Title: TTC4 – Tetratricopeptide repeat protein 4 in Homo sapiens (entries 1 to 271 of 542)

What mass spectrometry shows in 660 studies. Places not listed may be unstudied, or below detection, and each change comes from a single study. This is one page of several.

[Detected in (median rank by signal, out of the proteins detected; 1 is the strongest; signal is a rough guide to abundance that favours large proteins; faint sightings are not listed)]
- 143B cells; #710 of 4500 (1 study)
- 1321N1 cells; #1200 of 11000 (1 study)
- HMy2.C1R cells; #1100 of 7700 (1 study)
- OCI cells; #740 of 2900 (1 study)
- KYSE-270 cells; #1300 of 8300 (1 study)
- lymphoma cell lines; #1500 of 9100 (1 study)
- JJN-3 cells; #1500 of 8400 (1 study)
- NT2-D1 cells; #1200 of 4800 (1 study)
- RC-K8 cells; #1600 of 7800 (1 study)
- IMR-90 cells; #1500 of 7500 (1 study)
- OECM-1 cells; #1500 of 6700 (1 study)
- SK-MEL-28 cells; #1900 of 11000 (1 study)
- epithelial cells; #1000 of 2900 (1 study)
- SNU-C5 cells (Homo sapiens with Escherichia coli); #1800 of 9100 (1 study)
- triple-negative breast cancer cells; #900 of 2300 (1 study)
- ES-2 cells; #1300 of 4800 (1 study)
- SNU-C5 cells; #1700 of 8000 (1 study)
- MD55A3 cells; #1800 of 7700 (1 study)
- soleus muscle; #1600 of 5800 (1 study)
- NALM-6 cells; #1900 of 8100 (1 study)
- SK-MEL-147 cells; #1900 of 8000 (1 study)
- Jurkat cells; #1700 of 6300 (16 studies, middle half 1500 to 2300)
- H4 neuroglioma cells; #1200 of 3500 (1 study)
- HEK293T cells; #1600 of 5400 (44 studies, middle half 1300 to 2100)
- THP-1 macrophages (Homo sapiens with Vaccinia virus); #1800 of 7200 (1 study)
- prostate cancer cells; #1800 of 7100 (3 studies, 1200 to 3400)
- AC16 cells (Homo sapiens with Severe acute respiratory syndrome coronavirus 2); #1400 of 4400 (1 study)
- TEX cells; #1800 of 6800 (1 study)
- K562 cells; #1700 of 6000 (22 studies, middle half 1300 to 2100)
- trophectoderm-like cells; #2100 of 8600 (1 study)
- LPS141 cells; #1800 of 6600 (1 study)
- giant cell tumor of bone cells; #1900 of 7000 (1 study)
- KBM-7 cells; #2000 of 7500 (1 study)
- U937 cells; #1700 of 5800 (5 studies, 1700 to 2300)
- K029A cells; #1900 of 6600 (1 study)
- osteosarcoma cells; #1900 of 7100 (1 study)
- mammary epithelial and breast cancer cell lines; #1500 of 4300 (1 study)
- DLD-1 cells; #1900 of 6600 (5 studies, 1600 to 2400)
- MO3.13 cells; #1300 of 3200 (1 study)
- HCT116 cells; #1800 of 5700 (29 studies, middle half 1500 to 2200)
- cervical squamous cell carcinoma cells; #1900 of 6300 (1 study)
- UT-7 cells; #1800 of 5900 (1 study)
- HL-60 cells; #1800 of 5500 (4 studies, 1200 to 3100)
- RKO cells; #1800 of 5600 (8 studies, middle half 1500 to 1900)
- H460 cells; #2000 of 6500 (1 study)
- fibroblasts (Homo sapiens with human cytomegalovirus); #2000 of 6600 (1 study)
- BLM cells; #2100 of 7700 (1 study)
- Flp-In T-REx 293 cells; #2200 of 8300 (1 study)
- A2780 cells; #1900 of 6100 (4 studies, 1400 to 2900)
- cancer cell lines; #2100 of 6900 (2 studies, 1400 to 2800)
- HAP1 cells; #2100 of 7100 (11 studies, middle half 1800 to 2600)
- H1299 cells; #2100 of 7300 (3 studies, 2000 to 2700)
- HEL92.1.7 cells; #1900 of 5800 (1 study)
- U-87 MG cells; #2200 of 7400 (3 studies, 2100 to 2600)
- OCI-Ly1 cells; #2200 of 7900 (1 study)
- 22Rv1 cells; #1800 of 5100 (6 studies, 1200 to 3700)
- LM2 cells; #2200 of 7400 (1 study)
- T-ALL cells; #2200 of 7500 (1 study)
- LS180 cells; #2700 of 11000 (1 study)
- HEK293 cells; #2100 of 6500 (40 studies, middle half 1600 to 2700)
- HUVEC-CS cells; #2000 of 5900 (1 study)
- U2OS cells; #2100 of 6400 (15 studies, middle half 1600 to 2300)
- QBI-293 cells; #2200 of 7000 (1 study)
- UM-UC-3 cells; #1900 of 5200 (1 study)
- HK-2 cells (Homo sapiens with Severe acute respiratory syndrome coronavirus 2); #1700 of 4300 (1 study)
- 1BR3-hTERT cells; #2300 of 7400 (1 study)
- fibroblasts (Homo sapiens with Murine respirovirus); #2300 of 7300 (1 study)
- iPS cells; #2300 of 7100 (2 studies, 2200 to 2400)
- SK-MEL-239 cells; #1900 of 4700 (1 study)
- NCI-H1975 cells; #2400 of 7900 (1 study)
- RD cells (Homo sapiens with Enterovirus A71); #1400 of 2600 (1 study)
- Mast97 cells; #2600 of 8700 (1 study)
- Flp-In 293 cells; #2400 of 7700 (1 study)
- A549 cells (Homo sapiens with Simian adenovirus Y25 with Severe acute respiratory syndrome coronavirus 2); #2200 of 6400 (1 study)
- Hs 578T cells; #2100 of 5500 (1 study)
- HEL cells; #2100 of 5500 (1 study)
- SKM-1 cells; #2200 of 6000 (1 study)
- A431/CCKBR cells; #1700 of 3500 (1 study)
- stem cell-derived cerebral organoids; #2100 of 5600 (1 study)
- RPMI-8226 cells; #2200 of 6200 (2 studies, 1500 to 2900)
- KMS-34 cells; #1900 of 4700 (1 study)
- bone marrow mesenchymal stem cells; #2100 of 5500 (2 studies, 1800 to 2400)
- induced pluripotent stem cells; #2500 of 7700 (14 studies, middle half 2300 to 2900)
- OCI-AML2 cells; #2100 of 5200 (2 studies, 1400 to 2800)
- LN-229 cells; #1500 of 2900 (1 study)
- B-ALL cells; #1200 of 1800 (1 study)
- HEK293 Flp-In cells; #2600 of 8400 (1 study)
- PSN1 cells; #2700 of 8900 (1 study)
- EGI-1 cells; #2200 of 5800 (1 study)
- RD cells; #2500 of 7700 (2 studies, 2200 to 2900)
- SNU-387 cells; #2300 of 6300 (2 studies, 1100 to 3600)
- embryoid bodies; #2500 of 7200 (1 study)
- VL-17A cells; #2300 of 6100 (1 study)
- KM12C cells; #2400 of 6800 (1 study)
- BeWo b30 cells; #1900 of 4000 (1 study)
- CHME3 cells; #1800 of 3800 (1 study)
- MEL202 R625G-DEG cells; #2700 of 7900 (1 study)
- OVSAHO cells; #2100 of 5000 (1 study)
- T24 cells; #2700 of 7700 (2 studies, 2400 to 2900)
- IGROV1 cells; #2200 of 5200 (1 study)
- hTERT RPE-1 cells; #2600 of 7100 (3 studies, 2100 to 4600)
- urothelial cells; #2600 of 7500 (1 study)
- EA.hy926 cells; #2700 of 7900 (2 studies, 2700 to 2800)
- A549-ACE2 cells; #2300 of 5700 (3 studies, 1700 to 3900)
- JHOC-5 cells; #2500 of 6900 (2 studies, 1700 to 3300)
- HFFF-TERT fibroblasts; #2500 of 6900 (2 studies, 2500 to 2600)
- HFFF-TERT fibroblasts (Homo sapiens with Vaccinia virus); #2600 of 6900 (2 studies, 2400 to 2700)
- GP2d cells; #2400 of 6200 (1 study)
- SD-1 cells; #2300 of 5700 (1 study)
- MV4-11 cells; #2500 of 6300 (6 studies, 1700 to 2800)
- 451Lu cells; #2000 of 4000 (1 study)
- NIH:OVCAR-3 cells; #2200 of 4900 (1 study)
- A431 cells; #2800 of 7900 (3 studies, 1700 to 3200)
- RS4;11 cells; #2400 of 5800 (1 study)
- BEAS-2B cells; #2300 of 5100 (2 studies, 1600 to 2900)
- iPSC-derived podocytes; #1800 of 3400 (1 study)
- urothelial cells (Homo sapiens with BK polyomavirus); #2700 of 7500 (1 study)
- KCNR cells; #2900 of 8700 (1 study)
- hematopoietic stem cells; #1900 of 3500 (1 study)
- SH-SY5Y cells; #2800 of 8000 (10 studies, middle half 2600 to 3400)
- NCI-H2030 cells; #2600 of 6500 (2 studies, 2500 to 2600)
- OVCAR-8 cells; #2500 of 6300 (2 studies, 1600 to 3500)
- A549-ACE2 cells (Homo sapiens with Severe acute respiratory syndrome coronavirus 2); #2300 of 5200 (3 studies, 1600 to 3000)
- MM6 cells; #2500 of 5900 (1 study)
- PC-3 cells; #2600 of 6400 (9 studies, middle half 2100 to 3000)
- OKF6/TERT1 cells; #2100 of 4100 (1 study)
- renal proximal tubular epithelial cells; #2800 of 7500 (1 study)
- SW480 cells; #2800 of 7400 (6 studies, 1600 to 3400)
- AGS cells; #2300 of 5300 (3 studies, 2200 to 3600)
- HEK293T cells (Homo sapiens with Severe acute respiratory syndrome coronavirus 2); #2300 of 5200 (1 study)
- renal proximal tubular epithelial cells (Homo sapiens with BK polyomavirus); #2800 of 7500 (1 study)
- CaOV3 cells; #2300 of 5000 (1 study)
- THP-1 cells; #2500 of 5900 (12 studies, middle half 2400 to 2800)
- iPSC-derived midbrain progenitor cells; #2700 of 6700 (1 study)
- NCI-H23 cells; #2500 of 6100 (2 studies, 1700 to 3400)
- T-REx-293 cells; #2800 of 7100 (2 studies, 2200 to 3300)
- fibroblasts; #2700 of 7000 (4 studies, 2100 to 4000)
- DU145 cells; #2600 of 6200 (2 studies, 2400 to 2700)
- CCRF-CEM cells; #2000 of 3600 (1 study)
- KM12SM cells; #2700 of 6700 (1 study)
- MOLT-4 cells; #2500 of 5600 (2 studies, 1700 to 3300)
- H1792 cells; #1800 of 2900 (1 study)
- NCI-H1568 cells; #2800 of 7200 (1 study)
- KG-1 cells; #2600 of 6000 (1 study)
- DAOY cells; #2600 of 5900 (2 studies, 2300 to 2800)
- MIA PaCa-2 cells; #2600 of 6100 (8 studies, middle half 2100 to 2900)
- neural progenitor cells; #2900 of 7500 (2 studies, 2500 to 3300)
- 293T cells (Homo sapiens with Severe acute respiratory syndrome coronavirus 2); #2900 of 7600 (1 study)
- limbal epithelial stem cells; #2100 of 4100 (1 study)
- prostate tumor orthograft (Homo sapiens with Mus musculus); #1700 of 2700 (1 study)
- SK-N-SH cells (Homo sapiens with Severe acute respiratory syndrome coronavirus 2); #2300 of 4600 (1 study)
- HLE-B3 cells; #2300 of 4600 (1 study)
- Burkitt lymphoma tumor; #2300 of 4900 (1 study)
- embryonic stem cells; #3000 of 8100 (4 studies, 2100 to 3500)
- LP-1 cells; #3100 of 8100 (1 study)
- iPSC-derived neurons; #2800 of 6900 (3 studies, 1700 to 4700)
- PL-21 cells; #2600 of 5700 (1 study)
- T2 cells; #2300 of 4700 (1 study)
- MM.1S cells; #2700 of 6400 (6 studies, 1300 to 3600)
- SIG-M5 cells; #2600 of 5800 (1 study)
- 293T cells; #2500 of 5400 (2 studies, 2100 to 2900)
- testis; #2600 of 5700 (1 study)
- SKOV3-IP1 cells; #2700 of 6300 (1 study)
- A-498 cells; #2500 of 5300 (2 studies, 2000 to 3000)
- bronchoalveolar lavage fluid; #2300 of 4600 (1 study)
- cultured cancer cells; #3100 of 8300 (1 study)
- 2102Ep cells; #2000 of 3200 (1 study)
- NB4 cells; #2700 of 6000 (1 study)
- glioma stem cells; #3200 of 8500 (2 studies, 2000 to 4400)
- brain microvascular endothelial cells; #2500 of 5100 (4 studies, 2200 to 3800)
- A549-hACE2 cells; #2800 of 6700 (1 study)
- SCC61 cells; #2000 of 3300 (1 study)
- A549-hACE2 cells (Homo sapiens with Severe acute respiratory syndrome coronavirus 2); #2800 of 6700 (1 study)
- MOLM-13 cells; #2700 of 5800 (3 studies, 1300 to 2900)
- SET-2 cells; #2700 of 5900 (1 study)
- P12-ICHIKAWA cells; #2000 of 3300 (1 study)
- KG-1a cells; #2700 of 6000 (1 study)
- HPAC cells; #2700 of 6100 (1 study)
- U1 cells (Homo sapiens with Human immunodeficiency virus 1); #2800 of 6400 (1 study)
- Huh7 xenograft tumor (Homo sapiens with Mus musculus); #2300 of 4400 (1 study)
- SW620 cells; #2900 of 6800 (3 studies, 2500 to 3400)
- MDA-MB-468 cells; #2800 of 6200 (4 studies, 2500 to 3600)
- SUM159PT cells; #2600 of 5600 (5 studies, 2000 to 3400)
- WPMY-1 cells; #2000 of 3100 (1 study)
- MEG-01 cells; #3000 of 7300 (2 studies, 2200 to 3800)
- Mono-Mac-6 cells; #2700 of 6000 (1 study)
- SUP-T1 cells; #2000 of 3100 (1 study)
- ovarian clear cell carcinoma cells; #2800 of 6100 (1 study)
- PLB-985 cells; #2700 of 5900 (1 study)
- SEM cells; #3200 of 8100 (1 study)
- BT-549 cells; #3000 of 7000 (3 studies, 1800 to 3100)
- Panc 10.05 cells; #2600 of 5500 (1 study)
- iPSC-derived myoblasts; #2700 of 5700 (1 study)
- JeKo-1 cells; #2700 of 5500 (1 study)
- AC16 cells; #2900 of 6500 (2 studies, 2600 to 3200)
- NCI-H929 cells; #3300 of 8500 (1 study)
- osteoblasts; #3000 of 7100 (1 study)
- pancreatic cancer cells; #3000 of 7000 (2 studies, 2600 to 3400)
- Kasumi-1 cells; #2600 of 5200 (2 studies, 2500 to 2700)
- AML cells; #2700 of 5700 (3 studies, 1600 to 2800)
- MDA-MB-231 cells; #2700 of 5700 (21 studies, middle half 2300 to 3100)
- HT-1080 cells; #2600 of 5000 (5 studies, 2000 to 3000)
- Expi293F cells; #2100 of 3400 (1 study)
- CD34+ hematopoietic stem/progenitor cells; #3000 of 7000 (1 study)
- SK-N-BE(2) cells; #2900 of 6600 (2 studies, 2100 to 3800)
- imBMEP-A cells; #2200 of 3500 (1 study)
- cultured breast cell line; #3000 of 6900 (1 study)
- PEER cells; #2100 of 3400 (1 study)
- LX-2 cells; #3100 of 7300 (2 studies, 2900 to 3400)
- keratinocytes; #2400 of 4100 (4 studies, 2200 to 2600)
- HT-29 cells; #3400 of 8300 (4 studies, 1900 to 4200)
- bone marrow plasma cells; #2800 of 5900 (1 study)
- Ishikawa cells; #3000 of 6800 (1 study)
- Ramos cells; #2700 of 5500 (4 studies, 2000 to 3100)
- Huh7 cells (Homo sapiens with Severe acute respiratory syndrome coronavirus 2); #2800 of 5900 (2 studies, 2200 to 3500)
- U251 cells; #3000 of 6600 (2 studies, 2900 to 3100)
- H1975 cells; #2000 of 3000 (1 study)
- MOLT-16 cells; #2200 of 3400 (1 study)
- Caki-2 cells; #2100 of 3300 (1 study)
- MAST109 cells; #3500 of 8700 (1 study)
- T cells; #2500 of 4400 (3 studies, 2400 to 2600)
- HUVEC; #3200 of 7500 (4 studies, 2500 to 4800)
- foreskin fibroblasts; #3200 of 7200 (1 study)
- kidney tubular epithelial cells; #3600 of 9200 (1 study)
- dermal microvascular endothelial cells; #3100 of 6700 (2 studies, 2200 to 4000)
- mesangial cells; #3100 of 6800 (1 study)
- WM239A cells; #3200 of 7200 (1 study)
- GSC456 glioblastoma stem cells; #3200 of 7000 (1 study)
- cancer-associated fibroblasts; #3100 of 6700 (2 studies, 2600 to 3600)
- dermal fibroblasts; #3000 of 6300 (2 studies, 2200 to 3800)
- pancreatic cancer cell lines; #2200 of 3500 (1 study)
- ME-1 cells; #2900 of 5800 (1 study)
- neuroblastoma cells; #2300 of 3800 (1 study)
- A549 cells; #3200 of 6900 (19 studies, middle half 2700 to 3200)
- umbilical vein endothelial cells; #3100 of 6500 (1 study)
- MCF-7 cells; #3200 of 7200 (15 studies, middle half 2600 to 3500)
- SQ20B cells; #2200 of 3200 (1 study)
- Panc-1 cells; #3100 of 6600 (5 studies, 1600 to 3200)
- colon cancer cells; #3000 of 6100 (1 study)
- OCI-AML5 cells; #3000 of 5900 (1 study)
- SK-OV-3 cells; #2500 of 4400 (2 studies, 2500 to 2600)
- MCF10A cells; #3300 of 7300 (4 studies, 2800 to 3600)
- cholangiocytes; #3300 of 7500 (1 study)
- N/TERT keratinocytes; #2600 of 4700 (1 study)
- BT-474 cells; #3300 of 7300 (2 studies, 2700 to 3900)
- PNT1A cells; #2800 of 5300 (1 study)
- SW1463 cells; #3600 of 8600 (1 study)
- aortic smooth muscle cells; #2800 of 5300 (1 study)
- HaCaT cells; #3600 of 8400 (3 studies, 3100 to 4900)
- MNT-1 cells; #3000 of 5800 (2 studies, 1900 to 4100)
- MFM223 and MDA-MB-231 cells; #3300 of 6900 (1 study)
- JSQ-3 cells; #2200 of 3300 (1 study)
- iPSC-derived cardiomyocyte differentiation culture; #2600 of 4400 (1 study)
- GAMG cells; #3300 of 7000 (2 studies, 2600 to 3900)
- LUHMES cells; #2700 of 4700 (2 studies, 2600 to 2800)
- Calu-3 cells (Homo sapiens with Severe acute respiratory syndrome coronavirus 2); #3400 of 7500 (2 studies)
- tumor pericytes; #3000 of 5600 (1 study)
- bladder cancer cell lines; #2800 of 4900 (1 study)
- naive pluripotent stem cells; #2600 of 4300 (1 study)
- MCF7 and T47D cells; #3400 of 7400 (1 study)
- primary hepatocytes; #2900 of 5400 (2 studies)
- COR-L24 cells; #3700 of 8500 (1 study)
- ML-2 cells; #3100 of 5800 (1 study)
- OE33 cells; #3000 of 5500 (1 study)
- Ewing sarcoma xenograft tumors (Homo sapiens with Mus musculus); #3000 of 5600 (1 study)
- H4 cells; #2900 of 5100 (1 study)
- A375 cells; #3200 of 6200 (10 studies, middle half 2600 to 3600)
- differentiated neural progenitor cells; #3100 of 5900 (1 study)
- LOUCY cells; #2400 of 3600 (1 study)
- SCaBER cells; #3000 of 5400 (1 study)
- HepG2 cells; #3600 of 7700 (13 studies, middle half 3300 to 4400)